Title: Pgd (6-phosphogluconate dehydrogenase, decarboxylating), Rattus norvegicus

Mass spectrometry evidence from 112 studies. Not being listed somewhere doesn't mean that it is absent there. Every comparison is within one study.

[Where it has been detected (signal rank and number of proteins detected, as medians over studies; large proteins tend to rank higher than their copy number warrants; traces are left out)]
NR8383 cells [#40 of 3700 (2 studies, 36 to 44)]
NR8383 macrophages [#33 of 1300 (1 study)]
heart primordium [#280 of 7200 (1 study)]
cardiac fibroblasts [#180 of 2800 (1 study)]
neurointermediate lobe of pituitary [#310 of 7400 (2 studies, 290 to 320)]
lung [#280 of 5100 (3 studies, 250 to 660)]
thymus [#250 of 3800 (1 study)]
PC12 cells [#260 of 3600 (3 studies, 240 to 290)]
primitive heart tube [#370 of 7100 (1 study)]
ovary [#220 of 2400 (1 study)]
astrocytes [#220 of 2200 (2 studies, 130 to 300)]
liver [#260 of 3000 (14 studies, middle half 220 to 280)]
cardiomyocytes [#280 of 3500 (4 studies, 170 to 650)]
bronchoalveolar lavage fluid [#110 of 470 (1 study)]
cultured neuronal cells [#410 of 6300 (1 study)]
primary hepatocytes [#240 of 2200 (1 study)]
skin [#150 of 780 (1 study)]
cerebellar white matter [#380 of 4900 (1 study)]
INS-1 cells [#390 of 5000 (1 study)]
oligodendrocyte precursor cells [#330 of 3400 (1 study)]
spleen [#300 of 2600 (1 study)]
C6 cells [#190 of 1100 (2 studies, 150 to 230)]
trigeminal ganglion [#440 of 4800 (1 study)]
prostate [#420 of 3900 (1 study)]
cochlea [#310 of 2000 (1 study)]
colon [#290 of 1800 (1 study)]
saliva [#140 of 360 (1 study)]
cardiomyocyte-neuron co-culture [#410 of 2500 (1 study)]
bone marrow mesenchymal stromal cells [#730 of 7300 (1 study)]
biotube graft [#350 of 1600 (1 study)]
frontal cortex [#670 of 5800 (2 studies, 590 to 750)]
kidney [#560 of 4000 (6 studies, 390 to 780)]
nucleus accumbens [#700 of 5900 (2 studies, 540 to 860)]
RCS cells [#530 of 3400 (1 study)]
testis [#510 of 3000 (4 studies, 440 to 1100)]
cortical neurons [#530 of 3300 (2 studies, 400 to 660)]
spinal cord [#690 of 5500 (4 studies, 440 to 1000)]
cerebellum molecular layer [#720 of 5100 (1 study)]
INS-1 832/13 cells [#570 of 3200 (1 study)]
lateral septum [#670 of 3800 (1 study)]
submandibular gland [#750 of 4700 (1 study)]
Sertoli cells [#740 of 4400 (1 study)]
heart [#730 of 4000 (11 studies, middle half 630 to 890)]
medial amygdala [#830 of 4500 (1 study)]
brain [#710 of 3200 (9 studies, middle half 570 to 790)]
kidney tubules [#990 of 5900 (1 study)]
glomerulus [#1000 of 6200 (1 study)]
spermatocytes [#860 of 4300 (1 study)]
retina [#340 of 690 (1 study)]
heart left ventricle [#770 of 3400 (3 studies, 600 to 820)]
urine [#580 of 1900 (1 study)]
hippocampus [#910 of 4400 (9 studies, middle half 620 to 1100)]
neocortex [#850 of 3300 (1 study)]
spermatids [#960 of 4200 (1 study)]
muscle [#600 of 1400 (1 study)]
INS-1E cells [#1300 of 6300 (2 studies, 1300 to 1400)]
R28 cells [#1100 of 4200 (1 study)]
skeletal muscle [#940 of 2600 (2 studies, 710 to 1200)]
spinal dorsal horn [#800 of 1700 (1 study)]
plantaris muscle [#660 of 1100 (1 study)]
heart ventricle [#920 of 2100 (1 study)]
cerebral cortex [#1300 of 3900 (1 study)]
atrial cardiomyocytes [#1600 of 4400 (1 study)]
blood [#900 of 1400 (1 study)]

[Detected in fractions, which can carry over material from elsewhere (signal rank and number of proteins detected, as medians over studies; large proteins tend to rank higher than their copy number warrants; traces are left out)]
NR8383 cells, culture medium [#55 of 450 (1 study)]
NR8383 macrophages, culture medium [#67 of 540 (1 study)]
C6 cells, culture medium [#120 of 630 (1 study)]
PC12 cells, culture medium [#230 of 1900 (1 study)]
cultured neuronal cells, culture medium [#290 of 2900 (1 study)]
neonatal ventricular myocytes, culture medium [#130 of 620 (1 study)]
outer renal cortex, depleted of abundant proteins [#210 of 1500 (1 study)]
juxtamedullary renal cortex, depleted of abundant proteins [#210 of 1500 (1 study)]
INS-1E cells, cytoplasm [#530 of 6800 (1 study)]
prefrontal cortex, non-synaptic mitochondria [#210 of 960 (1 study)]
brain, synaptic vesicles [#380 of 3200 (1 study)]
cultured neurons, membranes [#330 of 2300 (1 study)]
primary hepatocytes, culture medium [#190 of 720 (1 study)]
frontal cortex, synaptosomes [#600 of 6700 (1 study)]
prefrontal cortex, cytosol [#270 of 1200 (2 studies)]
liver, microsomes [#960 of 5400 (1 study)]
hippocampus, synaptoneurosomes [#910 of 3800 (1 study)]
L6 myoblasts, membranes [#1200 of 6200 (1 study)]

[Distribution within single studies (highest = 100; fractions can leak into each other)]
liver 100, lung 59, kidney 58, spleen 53, down to skeletal muscle 17
kidney 100, lung 94, testis 51, skeletal muscle 43
skeletal muscle 100, lung 37, testis 34, kidney 23
fractions of INS-1E cells: cytoplasm 100, whole 24, nucleus 1, membranes 1

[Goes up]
angiotumoroid (tumor cells plus microvascular fragments) vs tumor cell spheroid, in angiotumoroids of primary rat breast tumor cells co-cultured with adipose-derived microvascular fragments in low-attachment culture vs spheroids of primary rat breast tumor cells grown in low-attachment culture: 1.5x (n=4)
MCAO with 7 days reperfusion vs sham, in right cerebral cortex of adult rats: 1.7x (n=4)
15 days vs day of myocardial infarction, untreated, in heart tissue of rats: 1.6x (n=3)
pregnancy (day 18 of gestation) vs non-pregnant, in liver of adult female Wistar rats: 1.5x (n=7)
ZSF1 obese HFpEF vs WKY control, in liver of rats: 2x (n=5)
ATG5 knockout vs wild type, in rat PC12 cells (total cell lysate): 2x (n=3)

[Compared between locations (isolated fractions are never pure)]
synaptic vesicle fraction vs synaptosome fraction, in Rattus norvegicus brain: 2.7x lower (n=3)
brain vs liver, in Rattus norvegicus: 2.1x lower (n=3)
C6 glioma cells vs astrocytes, in Rattus norvegicus: 1.9x lower (n=11)
defect callus with scaffold vs contralateral bone, diabetic rats, 21 days, in femoral bone tissue of rats: 1.8x lower (n=4)
cytoplasm vs total lysate, in Rattus norvegicus INS-1E cells: 2.9x higher (n=3)
membrane fraction vs total lysate, in Rattus norvegicus INS-1E cells: 34x lower (n=3)
nucleus vs total lysate, in Rattus norvegicus INS-1E cells: 29x lower (n=3)
kidney vs liver, in Rattus norvegicus: 1.6x lower (n=3)
liver vs brain, in Rattus norvegicus: 3x higher (n=8, technical repeats)
skeletal muscle vs liver, both fresh frozen, in Rattus norvegicus: 10x lower (n=4)
testis vs liver, both fresh frozen, in Rattus norvegicus: 6.1x lower (n=4)
testis vs kidney, in Rattus norvegicus: 1.9x lower (n=4)